== TRAPPC11 (Trafficking protein particle complex subunit 11) in Homo sapiens (entries 1 to 205 of 411) ==

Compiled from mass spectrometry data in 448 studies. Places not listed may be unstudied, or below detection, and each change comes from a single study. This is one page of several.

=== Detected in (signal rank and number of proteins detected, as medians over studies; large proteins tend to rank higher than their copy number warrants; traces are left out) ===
• iPSC-derived midbrain progenitor cells; rank 390 of 6700 (1 study)
• THP-1 macrophages (Homo sapiens with Vaccinia virus); rank 1300 of 7200 (1 study)
• MDA-MB-231-LM2 cells; rank 1300 of 5600 (1 study)
• SK-BR-3 cells; rank 1400 of 5600 (1 study)
• HEL cells; rank 1500 of 5500 (1 study)
• TEX cells; rank 1700 of 6800 (1 study)
• renal proximal tubular epithelial cells; rank 1900 of 7500 (1 study)
• renal proximal tubular epithelial cells (Homo sapiens with BK polyomavirus); rank 1900 of 7500 (1 study)
• AC16 cells; rank 1800 of 6500 (2 studies, 890 to 2700)
• T-REx-293 cells; rank 2100 of 8900 (1 study)
• fibroblasts (Homo sapiens with human cytomegalovirus); rank 1900 of 6600 (1 study)
• prefrontal cortex; rank 2200 of 8500 (1 study)
• urothelial cells (Homo sapiens with BK polyomavirus); rank 2100 of 7500 (1 study)
• urothelial cells; rank 2100 of 7500 (1 study)
• KM12L4a cells; rank 1900 of 5600 (1 study)
• iPSC-derived microglia; rank 2000 of 6700 (2 studies, 1500 to 2600)
• oocytes; rank 1100 of 1900 (1 study)
• NCI-H929 cells; rank 2400 of 8500 (1 study)
• NALM-6 cells; rank 2400 of 8100 (1 study)
• HFFF-TERT fibroblasts; rank 2200 of 6900 (2 studies)
• D283 Med cells; rank 2600 of 9600 (1 study)
• MRC-5 cells; rank 2100 of 5900 (1 study)
• HFFF-TERT fibroblasts (Homo sapiens with Vaccinia virus); rank 2200 of 6900 (2 studies, 2200 to 2300)
• umbilical vein endothelial cells; rank 2100 of 5900 (2 studies, 520 to 3600)
• MRC-5 cells (Homo sapiens with Simian adenovirus Y25 with Severe acute respiratory syndrome coronavirus 2); rank 2100 of 5900 (1 study)
• Hs 578T cells; rank 2100 of 5500 (1 study)
• organotypic epidermis; rank 2300 of 6700 (1 study)
• T cells; rank 2100 of 5300 (2 studies, 650 to 3500)
• pleura; rank 2100 of 5500 (1 study)
• 2-cell embryo; rank 2300 of 6100 (1 study)
• synovial membrane; rank 2500 of 7000 (1 study)
• T47D cells; rank 2300 of 6200 (2 studies, 1300 to 3400)
• TIG-3 cells; rank 2500 of 6700 (1 study)
• osteoblasts; rank 2500 of 7100 (1 study)
• hTERT RPE-1 cells; rank 2700 of 7800 (2 studies, 2400 to 2900)
• UPMD2 cells; rank 1700 of 3200 (1 study)
• MCF7 and T47D cells; rank 2600 of 7400 (1 study)
• ovarian clear cell carcinoma cells; rank 2400 of 6100 (1 study)
• brain organoids (Homo sapiens with Oropouche virus); rank 2200 of 5200 (1 study)
• SK-MEL-2 cells; rank 2500 of 6600 (1 study)
• bone marrow mesenchymal stem cells; rank 2600 of 7100 (1 study)
• SNU-C5 cells (Homo sapiens with Escherichia coli); rank 3000 of 9100 (1 study)
• hepatic stellate cells; rank 2500 of 6400 (1 study)
• colon organoids; rank 1800 of 3300 (1 study)
• ARPE-19 cells; rank 2900 of 8300 (1 study)
• blood neutrophils; rank 2000 of 4200 (4 studies, 1700 to 2300)
• giant cell tumor of bone cells; rank 2700 of 7000 (1 study)
• liver sinusoidal endothelial cells; rank 2600 of 6800 (1 study)
• lentoid bodies; rank 3000 of 8700 (1 study)
• cervical squamous cell carcinoma cells; rank 2600 of 6300 (1 study)
• iPSC-derived dopaminergic neurons; rank 3000 of 8800 (1 study)
• prostate cancer organoids; rank 2700 of 7100 (1 study)
• germinal vesicle oocytes; rank 2500 of 6000 (1 study)
• NCI-H660 cells; rank 3200 of 9500 (1 study)
• fibroblasts (Homo sapiens with Murine respirovirus); rank 2800 of 7300 (1 study)
• JJN-3 cells; rank 3000 of 8400 (1 study)
• SNU-C5 cells; rank 3000 of 8000 (1 study)
• mature monocyte-derived dendritic cells (Homo sapiens with human herpesvirus 2); rank 2100 of 3800 (1 study)
• HFFF2 cells (Homo sapiens with Human betaherpesvirus 5); rank 2800 of 6800 (1 study)
• dermal microvascular endothelial cells; rank 2700 of 6500 (1 study)
• white matter; rank 2800 of 6900 (1 study)
• kidney tubular epithelial cells; rank 3200 of 9200 (1 study)
• neutrophils; rank 2100 of 3900 (2 studies, 1600 to 2600)
• monocyte-derived mature dendritic cells (Homo sapiens with Human alphaherpesvirus 2); rank 2100 of 3900 (1 study)
• osteosarcoma cells; rank 2900 of 7100 (1 study)
• fibroblasts; rank 2900 of 7000 (2 studies)
• KBM-7 cells; rank 3000 of 7500 (1 study)
• UPMM2 cells; rank 1900 of 3000 (1 study)
• monocytes (Homo sapiens with Zika virus); rank 1800 of 2800 (1 study)
• T-ALL cells; rank 3000 of 7500 (1 study)
• brain; rank 2800 of 6300 (1 study)
• hippocampal graft (Homo sapiens with Mus musculus); rank 3000 of 7600 (1 study)
• GSC456 glioblastoma stem cells; rank 2900 of 7000 (1 study)
• HFFF-TERT fibroblasts (Homo sapiens with Human betaherpesvirus 5); rank 2900 of 7000 (2 studies, 2100 to 3800)
• iPSC-derived neuronal cells; rank 3100 of 7600 (1 study)
• retinal pigment epithelium; rank 3000 of 7100 (1 study)
• U-87 MG cells; rank 3000 of 7400 (3 studies, 510 to 4300)
• lymphoma cell lines; rank 3400 of 9100 (1 study)
• colon mucosa; rank 2500 of 4900 (1 study)
• skin fibroblasts; rank 3100 of 7300 (2 studies, 2400 to 3700)
• induced neurons; rank 3100 of 7600 (3 studies, 2500 to 3300)
• Merkel cell carcinoma xenograft tumor (Homo sapiens with Mus musculus); rank 3700 of 11000 (1 study)
• hESC-derived organoids; rank 3000 of 7200 (1 study)
• mature monocyte-derived dendritic cells; rank 2200 of 3800 (1 study)
• THP-1 macrophages; rank 2600 of 5200 (6 studies, 1400 to 3600)
• right atrium; rank 2600 of 5200 (1 study)
• fibroblasts (Homo sapiens with Human betaherpesvirus 5); rank 3000 of 6900 (1 study)
• cardiac organoids; rank 2900 of 6600 (1 study)
• HFFF2 cells; rank 3000 of 6700 (1 study)
• femoral artery; rank 2200 of 3600 (1 study)
• KM12 cells; rank 2400 of 4300 (1 study)
• JeKo-1 cells; rank 2700 of 5500 (1 study)
• A549 cells (Homo sapiens with Simian adenovirus Y25 with Severe acute respiratory syndrome coronavirus 2); rank 3000 of 6400 (1 study)
• cancer-associated fibroblasts; rank 3000 of 6700 (2 studies, 2200 to 3900)
• 293T cells (Homo sapiens with Severe acute respiratory syndrome coronavirus 2); rank 3200 of 7600 (1 study)
• THP-1 cells (Homo sapiens with Semliki Forest virus); rank 2600 of 4900 (1 study)
• monocyte-derived mature dendritic cells (Homo sapiens with Human alphaherpesvirus 1); rank 2300 of 3900 (1 study)
• induced pluripotent stem cells; rank 3300 of 7700 (13 studies, middle half 2800 to 4000)
• LS180 cells; rank 3900 of 11000 (1 study)
• U937 cells; rank 3000 of 6400 (3 studies, 2300 to 3400)
• Ewing sarcoma cells; rank 3200 of 7300 (1 study)
• Ishikawa cells; rank 3100 of 6800 (1 study)
• embryoid bodies; rank 3200 of 7200 (1 study)
• sperm; rank 3100 of 6800 (2 studies, 2100 to 4200)
• iPSC-derived astrocytes; rank 3200 of 6900 (2 studies, 2100 to 4200)
• subcutaneous adipose tissue; rank 2400 of 3900 (1 study)
• pancreatic cancer cells; rank 3200 of 7000 (2 studies, 3000 to 3400)
• mesangial cells; rank 3200 of 6800 (1 study)
• lung microvascular endothelial cells; rank 2600 of 4600 (1 study)
• MEL202 R625G-DEG cells; rank 3400 of 7900 (1 study)
• microglia; rank 3300 of 7200 (1 study)
• 293T cells; rank 3400 of 7600 (1 study)
• MDA-MB-231 cells; rank 3200 of 6800 (10 studies, middle half 2300 to 3900)
• monocyte-derived mature dendritic cells; rank 2400 of 3900 (1 study)
• aortic smooth muscle cells; rank 2800 of 5300 (1 study)
• monocyte-derived macrophages; rank 3000 of 5800 (3 studies, 2200 to 3700)
• foreskin fibroblasts; rank 3400 of 7200 (1 study)
• platelets; rank 2400 of 3800 (2 studies, 2200 to 2700)
• cultured adipocytes; rank 3100 of 6000 (1 study)
• peripheral blood mononuclear cells; rank 3100 of 6300 (3 studies, 2700 to 4500)
• TT cells; rank 3600 of 8100 (1 study)
• SKM-1 cells; rank 3100 of 6000 (1 study)
• DAOY cells; rank 3300 of 7000 (1 study)
• iPSC-derived cardiomyocytes; rank 3700 of 8600 (2 studies, 3300 to 4100)
• cerebral organoids; rank 3500 of 7700 (2 studies, 2500 to 4500)
• Jurkat cells; rank 3500 of 7500 (8 studies, middle half 2900 to 3900)
• VCaP cells; rank 3200 of 6300 (2 studies, 2800 to 3500)
• blood; rank 2300 of 3400 (1 study)
• pancreatic tumor; rank 3700 of 8200 (2 studies, 2800 to 4500)
• bile duct; rank 2700 of 4600 (1 study)
• cerebral cortex; rank 3200 of 6200 (2 studies, 2100 to 4200)
• MV4-11 cells; rank 3400 of 7000 (4 studies, 3000 to 4300)
• SCaBER cells; rank 3000 of 5400 (1 study)
• iPSC-derived neural cells; rank 3700 of 8300 (1 study)
• HMy2.C1R cells; rank 3600 of 7700 (1 study)
• RC-K8 cells; rank 3600 of 7800 (1 study)
• SUM159PT cells; rank 3100 of 5600 (3 studies, 1300 to 3500)
• temporal cortex; rank 3000 of 5300 (1 study)
• Flp-In 293 cells; rank 3600 of 7700 (1 study)
• midbrain organoids; rank 3300 of 6300 (1 study)
• mature monocyte-derived dendritic cells (Homo sapiens with human herpesvirus 1); rank 2500 of 3800 (1 study)
• THP-1 cells; rank 3200 of 6000 (11 studies, middle half 2500 to 3700)
• MM.1S cells; rank 3300 of 6400 (4 studies, 2400 to 3900)
• left ventricle; rank 3300 of 6100 (2 studies, 3100 to 3400)
• dental pulp stem cells; rank 2800 of 4400 (1 study)
• intermediate monocytes; rank 2700 of 4100 (1 study)
• pheochromocytoma cells; rank 2500 of 3600 (1 study)
• HT-1080 cells; rank 3900 of 8500 (2 studies, 3400 to 4400)
• hepatocytes; rank 3000 of 5100 (1 study)
• differentiated neural progenitor cells; rank 3200 of 5900 (1 study)
• embryonic stem cells; rank 3600 of 7200 (5 studies, 3300 to 4100)
• HAP1 cells; rank 3600 of 7100 (9 studies, middle half 3200 to 4300)
• 22Rv1 cells; rank 3500 of 6700 (3 studies, 2400 to 3700)
• iPSC-derived astrocytes (Homo sapiens with JC polyomavirus); rank 3700 of 7600 (1 study)
• thoracic aorta; rank 3500 of 6800 (1 study)
• colorectal cancer organoids; rank 3400 of 6200 (1 study)
• glioblastoma; rank 3900 of 8300 (2 studies, 3600 to 4100)
• HEK293T cells (Homo sapiens with Severe acute respiratory syndrome coronavirus 2); rank 3100 of 5200 (1 study)
• A375R cells; rank 3200 of 5600 (1 study)
• ML-2 cells; rank 3300 of 5800 (1 study)
• MEG-01 cells; rank 3700 of 7300 (2 studies, 3100 to 4300)
• AsPC-1 cells; rank 3500 of 6700 (1 study)
• HEK293 Flp-In cells; rank 3900 of 8400 (1 study)
• HaCaT cells (Homo sapiens with Human alphaherpesvirus 1); rank 3500 of 6600 (1 study)
• adrenal gland; rank 3600 of 6900 (2 studies, 2400 to 4800)
• BT-20 cells; rank 3900 of 8100 (1 study)
• RS4;11 cells; rank 3300 of 5800 (1 study)
• OCI-AML2 cells; rank 3100 of 5200 (2 studies, 2300 to 4000)
• MCF-7 cells; rank 3800 of 7800 (9 studies, middle half 2900 to 5100)
• HEK293 cells; rank 3800 of 7700 (15 studies, middle half 3400 to 4600)
• HL-60 cells; rank 3300 of 5700 (3 studies, 2300 to 3600)
• U1 cells (Homo sapiens with Human immunodeficiency virus 1); rank 3500 of 6400 (1 study)
• CD34+ hematopoietic stem/progenitor cells; rank 3700 of 7000 (1 study)
• tumor pericytes; rank 3300 of 5600 (1 study)
• COR-L24 cells; rank 4100 of 8500 (1 study)
• pericytes; rank 3500 of 6500 (1 study)
• dermal fibroblasts; rank 3400 of 5900 (5 studies, 2300 to 4000)
• NB1 cells; rank 4000 of 8300 (2 studies, 3100 to 5000)
• mesenchymal stem cells; rank 3800 of 7200 (2 studies, 3500 to 4000)
• BT-549 cells; rank 3800 of 7200 (2 studies, 3400 to 4100)
• Ramos cells; rank 3600 of 6700 (2 studies, 3300 to 3900)
• ME-1 cells; rank 3400 of 5800 (1 study)
• AML cells; rank 3400 of 5700 (2 studies, 3100 to 3600)
• A549 cells (Homo sapiens with Influenza B virus); rank 3300 of 5300 (1 study)
• liver spheroids; rank 3500 of 5900 (1 study)
• HEK293T cells; rank 3800 of 7000 (20 studies, middle half 3200 to 4500)
• K029A cells; rank 3600 of 6600 (1 study)
• skin organoid epidermis; rank 3800 of 7100 (1 study)
• MM6 cells; rank 3500 of 5900 (1 study)
• Mono-Mac-6 cells; rank 3500 of 6000 (1 study)
• glioma stem cells; rank 4200 of 8500 (2 studies, 3500 to 4800)
• synovial fibroblasts; rank 3500 of 6000 (1 study)
• esophagus; rank 3500 of 6000 (1 study)
• cortical organoids; rank 3400 of 5500 (2 studies, 3000 to 3700)
• HPAC cells; rank 3600 of 6100 (1 study)
• placenta barrier model; rank 3800 of 7000 (1 study)
• iPSC-derived neurons; rank 4000 of 7500 (4 studies, 3400 to 4800)
• K562 cells; rank 3800 of 6900 (17 studies, middle half 2900 to 4100)
• OPM-2 cells; rank 4100 of 8100 (1 study)
• SK-N-BE(2) cells; rank 4000 of 7600 (1 study)
• vertebra bone marrow; rank 3400 of 5400 (1 study)
• iPS cells; rank 3900 of 7100 (2 studies, 2900 to 4900)
• A549 cells (Homo sapiens with Influenza A virus); rank 4200 of 8600 (3 studies, 3800 to 5800)
• HCT116 cells; rank 4000 of 7600 (8 studies, middle half 3800 to 4400)
• MIA PaCa-2 cells; rank 3800 of 6900 (4 studies, 2600 to 5100)